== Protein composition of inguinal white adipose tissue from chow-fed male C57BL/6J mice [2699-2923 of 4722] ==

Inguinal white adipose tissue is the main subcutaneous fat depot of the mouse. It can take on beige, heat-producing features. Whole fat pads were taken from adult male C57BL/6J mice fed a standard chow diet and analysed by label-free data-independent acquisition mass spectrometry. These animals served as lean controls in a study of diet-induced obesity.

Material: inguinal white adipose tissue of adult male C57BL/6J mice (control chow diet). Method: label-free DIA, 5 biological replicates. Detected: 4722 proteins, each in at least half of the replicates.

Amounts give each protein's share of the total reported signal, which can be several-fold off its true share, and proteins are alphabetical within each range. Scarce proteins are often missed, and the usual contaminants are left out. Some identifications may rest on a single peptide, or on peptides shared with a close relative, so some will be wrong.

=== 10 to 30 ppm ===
symbol	accession	name
Abcc3	B2RX12	ATP-binding cassette sub-family C member 3
Abraxas2	Q3TCJ1	BRISC complex subunit Abraxas 2
Acp5	Q05117	Tartrate-resistant acid phosphatase type 5
Adam10	O35598	Disintegrin and metalloproteinase domain-containing protein 10
Aga	Q64191	N(4)-(beta-N-acetylglucosaminyl)-L-asparaginase
Agfg1	Q8K2K6	Arf-GAP domain and FG repeat-containing protein 1
Aif1	O70200	Allograft inflammatory factor 1
Akr7a2	Q8CG76	Aflatoxin B1 aldehyde reductase member 2
Aldh18a1	Q9Z110	Delta-1-pyrroline-5-carboxylate synthase
Aldh1a3	Q9JHW9	Retinaldehyde dehydrogenase 3
Aldh3b1	Q80VQ0	Aldehyde dehydrogenase family 3 member B1
Aldoc	P05063	Fructose-bisphosphate aldolase C
Alox5	P48999	Polyunsaturated fatty acid 5-lipoxygenase
Alpl	P09242	Alkaline phosphatase, tissue-nonspecific isozyme
Amdhd2	Q8JZV7	N-acetylglucosamine-6-phosphate deacetylase
Amy1	P00687	Alpha-amylase 1
Angptl2	Q9R045	Angiopoietin-related protein 2
Ankrd17	Q99NH0	Ankyrin repeat domain-containing protein 17
Ano6	Q6P9J9	Anoctamin-6
Anp32e	P97822	Acidic leucine-rich nuclear phosphoprotein 32 family member E
Ap3d1	O54774	AP-3 complex subunit delta-1
Arfgap2	Q99K28	ADP-ribosylation factor GTPase-activating protein 2
Atpaf1	Q811I0	ATP synthase mitochondrial F1 complex assembly factor 1
Atxn10	P28658	Ataxin-10
Atxn2l	Q7TQH0	Ataxin-2-like protein
Bcas2	Q9D287	Pre-mRNA-splicing factor SPF27
Bche	Q03311	Cholinesterase
Bysl	O54825	Bystin
Cacna1s	Q02789	Voltage-dependent L-type calcium channel subunit alpha-1S
Cacna2d1	O08532	Voltage-dependent calcium channel subunit alpha-2/delta-1
Cadm1	Q8R5M8	Cell adhesion molecule 1
Carnmt1	Q80UY1	Carnosine N-methyltransferase
Casp7	P97864	Caspase-7
Cc2d1b	Q8BRN9	Coiled-coil and C2 domain-containing protein 1B
Ccdc6	D3YZP9	Coiled-coil domain-containing protein 6
Cd248	Q91V98	Endosialin
Cd2bp2	Q9CWK3	CD2 antigen cytoplasmic tail-binding protein 2
Ckap5	A2AGT5	Cytoskeleton-associated protein 5
Clasp2	Q8BRT1	CLIP-associating protein 2
Clp1	Q99LI9	Polyribonucleotide 5'-hydroxyl-kinase Clp1
Clpx	Q9JHS4	ATP-dependent clpX-like chaperone, mitochondrial
Cmc1	Q9CPZ8	COX assembly mitochondrial protein homolog
Coa7	Q921H9	Cytochrome c oxidase assembly factor 7
Cpsf1	Q9EPU4	Cleavage and polyadenylation specificity factor subunit 1
Crnkl1	P63154	Crooked neck-like protein 1
Csde1	Q91W50	Cold shock domain-containing protein E1
Cwc15	Q9JHS9	Spliceosome-associated protein CWC15 homolog
Dcakd	Q8BHC4	Dephospho-CoA kinase domain-containing protein
Dctn4	Q8CBY8	Dynactin subunit 4
Ddx42	Q810A7	ATP-dependent RNA helicase DDX42
Dhrs11	Q3U0B3	Dehydrogenase/reductase SDR family member 11
Dnajb6	O54946	DnaJ homolog subfamily B member 6
Dnajc11	Q5U458	DnaJ homolog subfamily C member 11
Ecsit	Q9QZH6	Evolutionarily conserved signaling intermediate in Toll pathway, mitochondrial
Eef2k	O08796	Eukaryotic elongation factor 2 kinase
Eif1/Eif1b	P48024	Eukaryotic translation initiation factor 1
Emc10	Q3TAS6	ER membrane protein complex subunit 10
Emc2	Q9CRD2	ER membrane protein complex subunit 2
Eml1	Q05BC3	Echinoderm microtubule-associated protein-like 1
Epdr1	Q99M71	Mammalian ependymin-related protein 1
Exoc2	Q9D4H1	Exocyst complex component 2
Faf1	P54731	FAS-associated factor 1
Fam107b	Q3TGF2	Protein FAM107B
Fam114a2	Q8VE88	Protein FAM114A2
Fam177a1	Q8BR63	Protein FAM177A1
Fas	P25446	Tumor necrosis factor receptor superfamily member 6
Fbxo22	Q78JE5	F-box only protein 22
Fdps	Q920E5	Farnesyl pyrophosphate synthase
Fech	P22315	Ferrochelatase, mitochondrial
Fntb	Q8K2I1	Protein farnesyltransferase subunit beta
Fry	E9Q8I9	Protein furry homolog
Gabpb1	Q00420	GA-binding protein subunit beta-1
Gga2	Q6P5E6	ADP-ribosylation factor-binding protein GGA2
Ggt5	Q9Z2A9	Glutathione hydrolase 5 proenzyme
Glyr1	Q922P9	Cytokine-like nuclear factor N-PAC
Gnai1	B2RSH2	Guanine nucleotide-binding protein G(i) subunit alpha-1
Gosr2	O35166	Golgi SNAP receptor complex member 2
Gtpbp4	Q99ME9	GTP-binding protein 4
Hacl1	Q9QXE0	2-hydroxyacyl-CoA lyase 1
Hars2	Q99KK9	Histidine--tRNA ligase, mitochondrial
Hbb-bh0/Hbb-bh1	P04443	Hemoglobin subunit beta-H0
Hps1	O08983	BLOC-3 complex member HPS1
Hspb8	Q9JK92	Heat shock protein beta-8
Htra2	Q9JIY5	Serine protease HTRA2, mitochondrial
Ifnar2	O35664	Interferon alpha/beta receptor 2
Ift22	Q9DAI2	Intraflagellar transport protein 22 homolog
Igf2r	Q07113	Cation-independent mannose-6-phosphate receptor
Igfbp7	Q61581	Insulin-like growth factor-binding protein 7
Igkv12-41	P01635	Immunoglobulin kappa chain variable 12-41
Igkv5-48	P01642	Immunoglobulin kappa variable 5-48
Ik	Q9Z1M8	Protein Red
Impdh1	P50096	Inosine-5'-monophosphate dehydrogenase 1
Insr	P15208	Insulin receptor
Ipo4	Q8VI75	Importin-4
Irf3	P70671	Interferon regulatory factor 3
Itgav	P43406	Integrin alpha-V
Itgb5	O70309	Integrin beta-5
Ivns1abp	Q920Q8	Influenza virus NS1A-binding protein homolog
Kif1b	Q60575	Kinesin-like protein KIF1B
Kifap3	P70188	Kinesin-associated protein 3
Klc4	Q9DBS5	Kinesin light chain 4
Kpna6	O35345	Importin subunit alpha-7
Lmod1	Q8BVA4	Leiomodin-1
Lrrc57	Q9D1G5	Leucine-rich repeat-containing protein 57
Lrrfip2	Q91WK0	Leucine-rich repeat flightless-interacting protein 2
Lsm7	Q9CQQ8	U6 snRNA-associated Sm-like protein LSm7
Lss	Q8BLN5	Lanosterol synthase
Macf1	Q9QXZ0	Microtubule-actin cross-linking factor 1, isoforms 1/2/3/4
Mad1l1	Q9WTX8	Mitotic spindle assembly checkpoint protein MAD1
Map2k4	P47809	Dual specificity mitogen-activated protein kinase kinase 4
Mfsd10	Q9D2V8	Major facilitator superfamily domain-containing protein 10
Mia2	Q91ZV0	Melanoma inhibitory activity protein 2
Mindy2	Q6PDI6	Ubiquitin carboxyl-terminal hydrolase MINDY-2
Mmab	Q9D273	Corrinoid adenosyltransferase MMAB
Mmrn2	A6H6E2	Multimerin-2
Mospd1	Q8VEL0	Motile sperm domain-containing protein 1
Mta2	Q9R190	Metastasis-associated protein MTA2
Mtmr1	Q9Z2C4	Phosphatidylinositol-3-phosphate phosphatase MTMR1
Mtor	Q9JLN9	Serine/threonine-protein kinase mTOR
Myorg	Q69ZQ1	Myogenesis-regulating glycosidase
Ncam1	P13595	Neural cell adhesion molecule 1
Ncf2	O70145	Neutrophil cytosol factor 2
Nelfb	Q8C4Y3	Negative elongation factor B
Nlrx1	Q3TL44	NLR family member X1
Nmnat3	Q99JR6	Nicotinamide/nicotinic acid mononucleotide adenylyltransferase 3
Nolc1	E9Q5C9	Nucleolar and coiled-body phosphoprotein 1
Npc1	O35604	NPC intracellular cholesterol transporter 1
Nploc4	P60670	Nuclear protein localization protein 4 homolog
Nrf1	Q9WU00	Nuclear respiratory factor 1
Nudcd1	Q6PIP5	NudC domain-containing protein 1
Nup188	Q6ZQH8	Nucleoporin NUP188
Nup85	Q8R480	Nuclear pore complex protein Nup85
Nup88	Q8CEC0	Nuclear pore complex protein Nup88
Nxf1	Q99JX7	Nuclear RNA export factor 1
Ogfod3	Q9D136	2-oxoglutarate and iron-dependent oxygenase domain-containing protein 3
Osbpl1a	Q91XL9	Oxysterol-binding protein-related protein 1
P01864	P01864	Ig gamma-2A chain C region secreted form
P4ha2	Q60716	Prolyl 4-hydroxylase subunit alpha-2
Parvg	Q9ERD8	Gamma-parvin
Pex11a	Q9Z211	Peroxisomal membrane protein 11A
Phka2	Q8BWJ3	Phosphorylase b kinase regulatory subunit alpha, liver isoform
Pik3r4	Q8VD65	Phosphoinositide 3-kinase regulatory subunit 4
Pkn1	P70268	Serine/threonine-protein kinase N1
Plcb3	P51432	1-phosphatidylinositol 4,5-bisphosphate phosphodiesterase beta-3
Plpp1	Q61469	Phospholipid phosphatase 1
Polr2b	Q8CFI7	DNA-directed RNA polymerase II subunit RPB2
Ppfia3	P60469	Liprin-alpha-3
Ppp3cb	P48453	Serine/threonine-protein phosphatase 2B catalytic subunit beta isoform
Ppp4r1	Q8K2V1	Serine/threonine-protein phosphatase 4 regulatory subunit 1
Prex1	Q69ZK0	Phosphatidylinositol 3,4,5-trisphosphate-dependent Rac exchanger 1 protein
Prkd2	Q8BZ03	Serine/threonine-protein kinase D2
Prpf31	Q8CCF0	U4/U6 small nuclear ribonucleoprotein Prp31
Psmf1	Q8BHL8	Proteasome inhibitor PI31 subunit
Ptgfrn	Q9WV91	Prostaglandin F2 receptor negative regulator
Ptpn9	O35239	Tyrosine-protein phosphatase non-receptor type 9
Ptprm	P28828	Receptor-type tyrosine-protein phosphatase mu
Qrich1	Q3UA37	Transcriptional regulator QRICH1
Rab27a	Q9ERI2	Ras-related protein Rab-27A
Rab8b	P61028	Ras-related protein Rab-8B
Rac2	Q05144	Ras-related C3 botulinum toxin substrate 2
Rai14	Q9EP71	Ankycorbin
Ralgps2	Q9ERD6	Ras-specific guanine nucleotide-releasing factor RalGPS2
Rasa3	Q60790	Ras GTPase-activating protein 3
Rbck1	Q9WUB0	RanBP-type and C3HC4-type zinc finger-containing protein 1
Rbms2	Q8VC70	RNA-binding motif, single-stranded-interacting protein 2
Rbp7	Q9EPC5	Retinoid-binding protein 7
Rcbtb2	Q99LJ7	RCC1 and BTB domain-containing protein 2
Reep6	Q9JM62	Receptor expression-enhancing protein 6
Rnasel	Q05921	2-5A-dependent ribonuclease
Rnf25	Q9QZR0	E3 ubiquitin-protein ligase RNF25
Rpa1	Q8VEE4	Replication protein A 70 kDa DNA-binding subunit
Rps15	P62843	Small ribosomal subunit protein uS19
Rps17	P63276	Small ribosomal subunit protein eS17
Rtn2	O70622	Reticulon-2
S100a9	P31725	Protein S100-A9
Saa4	P31532	Serum amyloid A-4 protein
Scpep1	Q920A5	Retinoid-inducible serine carboxypeptidase
Sdhc	Q9CZB0	Succinate dehydrogenase cytochrome b560 subunit, mitochondrial
Sec23b	Q9D662	Protein transport protein Sec23B
Sepsecs	Q6P6M7	O-phosphoseryl-tRNA(Sec) selenium transferase
Serinc1	Q9QZI8	Serine incorporator 1
Sf3a1	Q8K4Z5	Splicing factor 3A subunit 1
Sgpl1	Q8R0X7	Sphingosine-1-phosphate lyase 1
Shmt1	P50431	Serine hydroxymethyltransferase, cytosolic
Shpk	Q9D5J6	Sedoheptulokinase
Sidt2	Q8CIF6	SID1 transmembrane family member 2
Smad2	Q62432	Mothers against decapentaplegic homolog 2
Smpdl3a	P70158	Cyclic GMP-AMP phosphodiesterase SMPDL3A
Sptlc1	O35704	Serine palmitoyltransferase 1
Srprb	P47758	Signal recognition particle receptor subunit beta
Srsf6	Q3TWW8	Serine/arginine-rich splicing factor 6
Stmn2	P55821	Stathmin-2
Stx12	Q9ER00	Syntaxin-12
Stx2	Q00262	Syntaxin-2
Stx5	Q8K1E0	Syntaxin-5
Supt4h1a/Supt4h1b	P63271	Transcription elongation factor SPT4-A
Tax1bp1	Q3UKC1	Tax1-binding protein 1 homolog
Tbc1d15	Q9CXF4	TBC1 domain family member 15
Tcn2	O88968	Transcobalamin-2
Thoc1	Q8R3N6	THO complex subunit 1
Thoc2	B1AZI6	THO complex subunit 2
Tle3	Q08122	Transducin-like enhancer protein 3
Tma7	Q8K003	Translation machinery-associated protein 7
Tmed1	Q3V009	Transmembrane emp24 domain-containing protein 1
Tmem167a	Q9CR64	Protein kish-A
Tmem192	Q9CXT7	Transmembrane protein 192
Tnpo3	Q6P2B1	Transportin-3
Tor1b	Q9ER41	Torsin-1B
Tradd	Q3U0V2	Tumor necrosis factor receptor type 1-associated DEATH domain protein
Trappc1	Q5NCF2	Trafficking protein particle complex subunit 1
Trim72	Q1XH17	Tripartite motif-containing protein 72
Trmt5	Q9D0C4	tRNA (guanine(37)-N(1))-methyltransferase
Tsfm	Q9CZR8	Elongation factor Ts, mitochondrial
U2surp	Q6NV83	U2 snRNP-associated SURP motif-containing protein
Ubap2l	Q80X50	Ubiquitin-associated protein 2-like
Ubl4a	P21126	Ubiquitin-like protein 4A
Usp39	Q3TIX9	Ubiquitin carboxyl-terminal hydrolase 39
Vps35l	Q8BWQ6	VPS35 endosomal protein-sorting factor-like
Vps51	Q3UVL4	Vacuolar protein sorting-associated protein 51 homolog
Was	P70315	Actin nucleation-promoting factor WAS
Washc5	Q8C2E7	WASH complex subunit 5
Xpot	Q9CRT8	Exportin-T
Xrcc6	P23475	X-ray repair cross-complementing protein 6
Yy1	Q00899	Transcriptional repressor protein YY1
Zc3hav1	Q3UPF5	Zinc finger CCCH-type antiviral protein 1